Title: LOC100305494 (UspA domain-containing protein), Glycine max

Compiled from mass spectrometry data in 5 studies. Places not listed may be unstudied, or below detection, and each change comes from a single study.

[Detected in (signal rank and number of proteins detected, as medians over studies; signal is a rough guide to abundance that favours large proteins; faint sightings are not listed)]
seed	no. 1600 of 3500 (1 study)
radicle	no. 1700 of 3100 (1 study)
leaf	no. 2400 of 4500 (2 studies, 980 to 3700)
root	no. 2800 of 5500 (1 study)